## Pola1 (DNA polymerase alpha catalytic subunit), Mus musculus [P33609]

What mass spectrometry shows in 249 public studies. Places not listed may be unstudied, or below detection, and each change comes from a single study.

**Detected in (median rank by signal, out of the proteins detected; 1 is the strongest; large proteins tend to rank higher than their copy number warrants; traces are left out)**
- cardiac outflow tract; rank 200 of 6200 (1 study)
- MH22a cells; rank 280 of 6300 (1 study)
- B16-F10 cells; rank 490 of 7400 (1 study)
- lymph node T cells; rank 530 of 7000 (1 study)
- blood progenitor cells; rank 670 of 8300 (1 study)
- N9 microglia; rank 720 of 6300 (1 study)
- thymus; rank 840 of 7800 (3 studies, 630 to 2000)
- embryo head; rank 870 of 7400 (1 study)
- bone marrow pro/pre-B cells; rank 690 of 4200 (1 study)
- ML-1 cells; rank 940 of 7000 (1 study)
- Th2 cells; rank 1000 of 7200 (2 studies, 700 to 1300)
- preCFU-E bone marrow progenitors; rank 790 of 4400 (1 study)
- preMegE bone marrow progenitors; rank 790 of 4200 (1 study)
- small cell lung cancer cells; rank 970 of 5700 (1 study)
- LLC cells; rank 950 of 5500 (1 study)
- MutuDC cells; rank 1100 of 6400 (1 study)
- lung tumor; rank 890 of 4400 (1 study)
- spinal cord neural stem cells; rank 1000 of 5400 (1 study)
- NSC-34 cells; rank 1200 of 6300 (1 study)
- T cells; rank 1200 of 6800 (2 studies, 770 to 1700)
- cytotoxic T cells; rank 1200 of 6600 (5 studies, 960 to 1500)
- activated splenocytes; rank 1100 of 5000 (1 study)
- GT1-7 cells; rank 990 of 3700 (1 study)
- head; rank 1300 of 5800 (1 study)
- Hoxb8-FL cells; rank 860 of 2600 (1 study)
- embryonic stem cells; rank 1200 of 5000 (23 studies, middle half 900 to 2000)
- anterior presomitic mesoderm; rank 1500 of 7500 (1 study)
- somites; rank 1500 of 7500 (1 study)
- embryo; rank 1400 of 5700 (1 study)
- Th17 cells; rank 1200 of 4600 (2 studies, 510 to 2000)
- Ba/F3 cells; rank 1300 of 4900 (3 studies, 990 to 1500)
- neocortex; rank 1300 of 5100 (1 study)
- retinal progenitor cells; rank 1300 of 4700 (1 study)
- posterior presomitic mesoderm; rank 1600 of 7400 (1 study)
- CD4+ T cells; rank 1600 of 7100 (6 studies, 1300 to 4500)
- pluripotent stem cells; rank 1600 of 7000 (1 study)
- T-cell blasts; rank 1300 of 4100 (1 study)
- colon epithelial cells; rank 1600 of 6200 (2 studies, 1200 to 2000)
- AML cells; rank 1500 of 5600 (1 study)
- CLU177 cells; rank 1300 of 4100 (1 study)
- MEF cells; rank 1500 of 5100 (1 study)
- CD8+ T cells; rank 1700 of 6700 (11 studies, middle half 1200 to 2100)
- leukemia stem cells; rank 1600 of 6100 (2 studies, 1200 to 2100)
- E0771 cells; rank 1600 of 6000 (1 study)
- muscle stem cells; rank 1800 of 6900 (1 study)
- muscle satellite cells; rank 1100 of 2700 (1 study)
- LM3 cells; rank 1700 of 5800 (1 study)
- gastruloids; rank 1600 of 5000 (1 study)
- lineage-negative bone marrow cells; rank 1500 of 4000 (1 study)
- Pfa1 embryonic fibroblasts; rank 1000 of 1900 (1 study)
- activated CD4+ T cells; rank 1600 of 4600 (2 studies, 1200 to 1900)
- embryonic fibroblasts; rank 1900 of 6400 (19 studies, middle half 1300 to 2900)
- IMG microglial cells; rank 2100 of 7700 (2 studies, 1700 to 2400)
- bone marrow inflammatory monocytes; rank 2000 of 6700 (1 study)
- spermatogonia; rank 1900 of 5900 (2 studies, 1700 to 2000)
- pre-B cells; rank 1300 of 3000 (2 studies, 1100 to 1600)
- bone marrow monocytes; rank 1600 of 4100 (1 study)
- Hoxb8 progenitor cells; rank 1800 of 4800 (1 study)
- MPC3 cells; rank 1300 of 2500 (1 study)
- activated B cells; rank 2400 of 7800 (2 studies, 1900 to 2800)
- B cells; rank 2200 of 7000 (2 studies, 220 to 4300)
- blood myeloid cells; rank 2100 of 6000 (1 study)
- bone marrow; rank 2400 of 7600 (2 studies, 1700 to 3000)
- CGR8 cells; rank 2100 of 6000 (1 study)
- spleen; rank 2400 of 7500 (9 studies, middle half 2000 to 3900)
- spleen B cells; rank 2100 of 5900 (2 studies, 2000 to 2300)
- mammary tumor cells; rank 1500 of 2700 (1 study)
- BMA3.1A7 cells; rank 2100 of 5500 (1 study)
- B16 cells; rank 2100 of 5600 (1 study)
- Pfa1 cells; rank 1800 of 4100 (1 study)
- small intestine; rank 2200 of 6000 (2 studies, 1300 to 3200)
- urine; rank 1300 of 2000 (1 study)
- C2C12 cells; rank 2300 of 6100 (2 studies)
- NIH-3T3 cells; rank 2100 of 5300 (6 studies, 1400 to 3100)
- activated T cells; rank 1400 of 2300 (1 study)
- intestinal epithelial cells; rank 2500 of 7300 (1 study)
- fibroblasts; rank 2400 of 6400 (2 studies, 1200 to 3500)
- lung adenocarcinoma cells; rank 2200 of 5500 (1 study)
- RAW264.7 cells; rank 2200 of 5300 (3 studies, 1900 to 2900)
- bone marrow-derived macrophages; rank 2400 of 6300 (5 studies, 1000 to 4100)
- immortalized macrophages; rank 2200 of 4900 (1 study)
- AML12 cells; rank 2000 of 4100 (3 studies, 1900 to 2200)
- J774A.1 cells; rank 2500 of 5900 (1 study)
- cortical astrocytes; rank 2600 of 6500 (1 study)
- CT26 cells; rank 1500 of 2100 (1 study)
- neural stem cells; rank 2100 of 4000 (3 studies, 1200 to 2300)
- neuroblastoma tumor; rank 3000 of 8200 (2 studies, 2700 to 3300)
- bone marrow neutrophils; rank 2200 of 4200 (1 study)
- hematopoietic progenitor cells; rank 2700 of 6600 (1 study)
- mIMCD-3 cells; rank 2400 of 5100 (2 studies, 1600 to 3200)
- blastocyst; rank 2200 of 4200 (1 study)
- intestinal organoids; rank 2500 of 5300 (2 studies, 2000 to 3000)
- fetal liver HSPCs; rank 2100 of 3800 (1 study)
- induced regulatory T cells; rank 2200 of 3800 (1 study)
- immortalized bone marrow-derived macrophages; rank 2600 of 5400 (2 studies, 2200 to 3000)
- BV-2 cells; rank 2800 of 6200 (3 studies, 2700 to 3600)
- pelvis; rank 2800 of 6100 (1 study)
- cortical GFP-negative cells; rank 2500 of 4700 (1 study)
- γδT17 cells; rank 2900 of 6100 (1 study)
- blood basophils; rank 2300 of 3700 (1 study)
- femur; rank 2900 of 6200 (1 study)
- embryonic cerebral cortex; rank 3000 of 6200 (2 studies, 2600 to 3300)
- Neuro-2a cells; rank 3200 of 7200 (2 studies, 2400 to 4000)
- forearm bone; rank 3000 of 6400 (1 study)
- NCU10K cells; rank 2300 of 3600 (1 study)
- kidney medullary cells; rank 2500 of 4200 (1 study)
- ovary; rank 3300 of 6900 (2 studies, 2900 to 3800)
- mast cells; rank 3300 of 6600 (1 study)
- preosteoclasts; rank 3100 of 5600 (1 study)
- natural killer cells; rank 2800 of 4600 (2 studies, 2500 to 3100)
- inhibitory forebrain neurons; rank 2600 of 3800 (1 study)
- calvaria; rank 2900 of 4600 (1 study)
- spinal cord stem cell cultures; rank 3100 of 4900 (1 study)
- spinal cord macrophages; rank 4000 of 8400 (1 study)
- colon; rank 4200 of 8800 (3 studies, 3700 to 6000)
- pancreatic cancer cells; rank 3700 of 7100 (1 study)
- hepatoma cells; rank 4200 of 8600 (1 study)
- jejunum; rank 3900 of 7600 (2 studies, 3000 to 4800)
- MIN6 cells; rank 4100 of 8300 (1 study)
- lung; rank 3800 of 7100 (2 studies, 2500 to 5100)
- cortical neurons; rank 3400 of 5200 (2 studies, 3200 to 3500)
- kidney; rank 4100 of 7500 (2 studies, 3300 to 5000)
- primary myoblasts; rank 3700 of 6000 (1 study)
- bEnd.3 cells; rank 3600 of 5300 (2 studies, 3500 to 3700)
- cancer-associated fibroblasts; rank 3700 of 5500 (1 study)
- pancreatic epithelial cells; rank 3700 of 5400 (1 study)
- ileum; rank 4000 of 6100 (1 study)
- tenocytes; rank 4000 of 6200 (1 study)
- spermatocytes; rank 4300 of 7000 (1 study)
- Hepa 1-6 cells; rank 4600 of 7800 (1 study)
- testis; rank 5600 of 9600 (2 studies, 5400 to 5700)
- visceral adipose tissue; rank 5800 of 8700 (1 study)

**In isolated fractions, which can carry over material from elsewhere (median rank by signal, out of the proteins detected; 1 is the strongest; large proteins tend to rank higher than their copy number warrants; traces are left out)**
- embryonic fibroblasts, chromatin gradient fraction 4; rank 260 of 1900 (1 study)
- pancreatic cancer cells, culture medium; rank 400 of 2800 (1 study)
- early differentiated embryonic stem cells, chromatin; rank 580 of 4200 (1 study)
- epiblast stem cells, chromatin; rank 600 of 4000 (1 study)
- embryonic stem cells, chromatin; rank 590 of 3500 (3 studies, 400 to 860)
- embryonic stem cells, nucleus; rank 720 of 3600 (2 studies, 520 to 910)
- hepatic stellate cells, cytosol; rank 880 of 3100 (1 study)
- bone marrow, cytoplasm; rank 1400 of 7300 (1 study)
- embryonic stem cells, nuclear extract; rank 1100 of 3800 (1 study)
- bone marrow, membranes; rank 1800 of 8900 (1 study)
- C2C12 cells, cytoplasm; rank 1700 of 6900 (1 study)

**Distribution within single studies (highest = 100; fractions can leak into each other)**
- thymus 100, spleen 14
- BV-2 cells 100, microglia 3
- bone marrow 100, spleen 88, small intestine 43, subcutaneous white adipose tissue 20, down to stomach 14

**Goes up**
- LPS + IL-4 stimulation vs naive, in primary B cells from mouse lymph nodes, activated in culture: 11× (n=3)
- activated vs naive, in primary B cells from mouse lymph nodes: 5.6× (n=3)
- LPS and IL-4 (24 h) vs naive, in CD19+ B cells sorted from lymph nodes of adult C57BL/6 mice: 2.7× (n=3)
- anti-CD40 (40 h) vs naive, in B cells purified from lymph nodes of adult C57BL/6 mice: 3.4× (n=3)
- anti-CD40 + IL-4 (40 h) vs naive, in B cells purified from lymph nodes of adult C57BL/6 mice: 8.4× (n=3)
- anti-IgM (40 h) vs naive, in B cells purified from lymph nodes of adult C57BL/6 mice: 12× (n=3)
- anti-IgM + anti-CD40 (40 h) vs naive, in B cells purified from lymph nodes of adult C57BL/6 mice: 12× (n=3); this study has 2 more such comparisons
- blastocyst vs full-grown oocyte, in blastocysts from C57BL/6J female x PWK/PhJ male mice, cultured in vitro from 8-cell embryos vs full-grown oocytes of C57BL/6J female mice: quantified only in Blastocyst (n=2)
- Candida albicans infection (5 days) vs PBS injection, in flow-sorted bone marrow neutrophils of adult mice: 1.7× (n=3)
- T-cadherin siRNA vs control siRNA, in C2C12 mouse myotubes: 1.7× (n=4)
- CD3/CD28 stimulation for 48 h vs not stimulated, Foxk1 knockout, in CD8+ T cells from wild-type mice: 5.2× (n=4)
- CRM12 C. rodentium-attached cells (6 dpi) vs uninfected, in EpCAM+ colonic epithelial cells sorted from distal colon of C57BL/6 mice: 1.4× (n=3)
- mTOR inhibitor (48 h) vs untreated, in mouse E14 embryonic stem cells: 1.5× (n=3)
- Kras G12D induction (doxycycline 24 h) vs uninduced, in organic phase (non-RNA-bound) protein fraction (OOPS) of mouse iKras pancreatic ductal adenocarcinoma cells: 1.6× (n=8)
- wild-type Citrobacter rodentium infection vs uninfected, in intestinal epithelial cells isolated from the colon of mice: 1.3× (n=2)
- CDAHFD vs regular chow, in liver of mice: 1.7× (n=6)
- CCl4 vs olive oil control, in liver of male C57BL/6 mice: 2.2× (n=3)
- cerulein-induced acute pancreatitis vs sham, in pancreas of mice: 1.9× (n=6)
- early diplotene vs late pachytene spermatocytes, in sorted male germ cells from mouse testis: 3.8× (n=3)
- activated (CD11a-positive) vs control (CD11a-negative) CD4+ T cells, in wild-type mice, in flow-sorted splenic CD4+ T cells from Plasmodium chabaudi-infected mice at day 6 of infection: quantified only in WT activated (n=3)
- activated (CD11a-positive) vs control (CD11a-negative) CD4+ T cells, in P2rx7 knockout mice, in flow-sorted splenic CD4+ T cells from Plasmodium chabaudi-infected mice at day 6 of infection: quantified only in P2rx7-/- activated (n=3)

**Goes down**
- rapamycin vs no rapamycin, both with anti-IgM + anti-CD40 + IL-4, in primary B cells from mouse lymph nodes, activated in culture: 2.6× (n=3)
- MYCi361 vs untreated, both activated, in primary B cells from mouse lymph nodes: 3.5× (n=3)
- TLR9 ligand added vs none, in wild-type B cells stimulated with anti-IgM and anti-CD40, in splenic CD23+ B cells from mice, purified and stimulated in vitro: 1.4× (n=4)
- TLR9 ligand added vs none, in Rock1 knockout B cells stimulated with anti-IgM and anti-CD40, in splenic CD23+ B cells from mice, purified and stimulated in vitro: 1.4× (n=4)
- midostaurin (100 nM, 24 h) vs untreated, in subcellular fractions of mouse Ba/F3 cells expressing FLT3-ITD in the juxtamembrane domain: 2× (n=3)
- Compound 27 Elovl1 inhibitor (5 days) vs vehicle, in cytoplasmic fraction of bone marrow cells from INR leukemic mice co-cultured with bone marrow endothelial cells: 1.6× (n=3)
- CD3/CD28 activation for 48 h vs non-stimulated, empty vector, in primary CD4+ T cells from mice transduced with an empty vector: 1.5× (n=4)
- Ant2 knockout vs wild type, in CD8 T cells from spleen of mice: quantified only in Wild type (n=5)
- C. rodentium-attached vs non-attached cells, wild-type infection at 6 dpi, in EpCAM+ colonic epithelial cells sorted from distal colon of C57BL/6 mice: 1.6× (n=3)
- ZNG1 mutant vs wild type, both with Beng50, in cultured mouse cells with mutant ZNG1 vs cultured mouse cells with wild-type ZNG1: 2.1× (n=4)
- CYLD-deficient vs wild-type, day 3 of reprogramming, in mouse embryonic fibroblasts and early iPSC colonies during reprogramming with Yamanaka factors: 1.8× (n=3)
- CYLD-deficient vs wild-type, day 4 of reprogramming, in mouse embryonic fibroblasts and early iPSC colonies during reprogramming with Yamanaka factors: 1.5× (n=3)
- Lonp1 siRNA knockdown (48 h) vs non-targeting siRNA, in immortalized mouse embryonic fibroblasts: 1.7× (n=3)
- Clpp knockout plus Lonp1 knockdown vs control, in immortalized mouse embryonic fibroblasts: 1.8× (n=3)
- Lonp1 siRNA knockdown vs non-targeting siRNA, both in Clpp knockout cells, in immortalized mouse embryonic fibroblasts: 1.8× (n=3)
- Elp3 knockout vs control, both with 50 nM rapamycin, in mouse EPP2 pancreatic cancer cells with doxycycline-induced Cas9: 1.5× (n=5)
- day 4 neutrophils vs day 0 progenitors, control cells, in neutrophils differentiated from mouse Hoxb8 cells for 4 days vs mouse Hoxb8 cell-derived progenitors, before differentiation: 5.8× (n=3)
- Pam3CSK4 (100 ng/mL, 6 h) vs untreated, in immortalized bone-marrow-derived macrophages from mice: 3× (n=3)
- extracellular Kdo2-lipid A (1 ng/mL, 24 h) vs untreated, in immortalized bone-marrow-derived macrophages from mice: 3.1× (n=3)
- transfected Kdo2-lipid A (1 ng/mL, 24 h) vs untreated, in immortalized bone-marrow-derived macrophages from mice: 6× (n=3)
- Pam3CSK4 priming then transfected Kdo2-lipid A vs untreated, in immortalized bone-marrow-derived macrophages from mice: 7.9× (n=3)
- Pam3CSK4 priming then transfected lipid IVa vs untreated, in immortalized bone-marrow-derived macrophages from mice: 4.6× (n=3)
- differentiated enterocyte-like state (Wnt inhibition with IWP-2) vs crypt-like state (Wnt stimulation with CHIR99021), in mini-gut organoids grown from mouse Lgr5+ intestinal stem cells in Matrigel: 3.1× (n=3)
- differentiated (Wnt inhibition, IWP-2) vs crypt-like (Wnt stimulation, CHIR99021), in mini-gut organoids grown in Matrigel from mouse Lgr5+ intestinal stem cells: 3.1× (n=3)
- Foxn1 overexpression vs GFP control, both in normoxia, in cultured mouse keratinocytes co-cultured with dermal fibroblasts: 1.7×
- NPLC0393 vs no NPLC0393, both with CCl4, in liver of male C57BL/6 mice: 2.5× (n=3)
- Neisseria OMVs (50 µg/mL, 24 h) vs PBS, in mouse macrophages in culture: 2.2× (n=3)
- IgE and IL-4 vs untreated, in cultured primary mouse mast cells: 1.8× (n=4)
- IgE and IL-33 vs untreated, in cultured primary mouse mast cells: 1.5× (n=4)
- IL-4 and IL-33 vs untreated, in cultured primary mouse mast cells: 1.6× (n=4)
- IgE, IL-4 and IL-33 vs untreated, in cultured primary mouse mast cells: 2.2× (n=4)
- osmotic stress (sucrose 450 mosm/L, 24 h) vs control medium, both mock transfected, in mouse embryonic fibroblast (MEF) cells: 1.7× (n=5)
- osmotic stress (sucrose 450 mosm/L, 24 h) vs control medium, both Bpgm knockdown, in mouse embryonic fibroblast (MEF) cells: 2× (n=5)
- E15.5 vs E14, in neocortex lysate of CD-1 mice: 1.9× (n=3)
- early pachytene vs zygotene spermatocytes, in sorted male germ cells from mouse testis: 1.8× (n=3)
- 4 weeks vs 1 week of age, in spleen of C57BL/6J mice: 2.1× (n=10)
- 8 weeks vs 4 weeks of age, in spleen of C57BL/6J mice: 1.8× (n=10)

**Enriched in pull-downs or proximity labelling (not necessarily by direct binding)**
- EdU pulse-chase (2 h) vs DMSO control with 2 h chase, in streptavidin pull-downs of EdU-labelled DNA-bound proteins from murine polyomavirus-infected C57 mouse embryonic fibroblasts: 8.3× (n=5)
- FLAG-Eif4a2 PTC pull-down vs empty FLAG vector, in anti-FLAG pull-downs from Eif4a2-knockout mouse embryonic stem cells: 4.3× (n=3)
- Hic-5-BirA* pull-down vs BirA* empty vector pull-down, in streptavidin pull-downs of nuclear fractions from mouse squamous cell carcinoma cells expressing FAK: quantified only in Hic-5-BirA* (n=3)

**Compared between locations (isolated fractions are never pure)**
- RFP-positive vs reporter-negative cells, in FACS-sorted cells from mouse embryonic stem cell-derived gastruloids: 1.5× lower (n=3)
- nucleus vs cytosol, in mouse neural stem cells: 1.6× lower (n=4)
- pDC vs cDC1, in Mus musculus: 2.2× lower (n=4)
- pDC vs cDC2, in Mus musculus: 2.6× lower (n=4)
- TIS vs parental cell lysate, in Mus musculus T-cell blasts: 13× lower (n=3)
- exosomes vs parental cell lysate, in Mus musculus T-cell blasts: 17× lower (n=3)
- TIS vs parental cell lysate, in Mus musculus T-cell blasts: 5.6× lower (n=3)
- exosomes vs parental cell lysate, in Mus musculus T-cell blasts: 5.9× lower (n=3)
- thymus vs spleen, in Mus musculus: 6.4× higher (n=3)

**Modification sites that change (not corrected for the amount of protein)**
- S192 phosphorylation (P33609): ruxolitinib and EPO vs EPO alone, wild-type JAK2, in mouse Ba/F3 pro-B cells expressing JAK2: 3.8× lower (n=4)
- S215 phosphorylation (P33609): JAK2 V617F vs wild-type JAK2, both untreated, in mouse Ba/F3 pro-B cells expressing JAK2: 2× lower (n=4)
- S215 phosphorylation (P33609): 450 mOsm/l medium vs 350 mOsm/l control, both at 37 °C, in quiescent primary lung fibroblasts from mice, grown to confluence in culture: 1.7× lower (n=2)
- T204 phosphorylation (P33609): Ybx1 shRNA knockdown vs non-targeting shRNA, in mouse Ba/F3 pro-B cells expressing JAK2 V617F: 1.9× higher (n=4)
- T204 phosphorylation (P33609): etoposide (0.5 µM, 4 h) vs untreated, in mouse embryonic stem cells grown in SILAC medium: 4.6× lower (n=2)
- T225 phosphorylation (P33609): etoposide (0.5 µM, 4 h) vs untreated, in mouse embryonic stem cells grown in SILAC medium: 6.1× lower (n=2)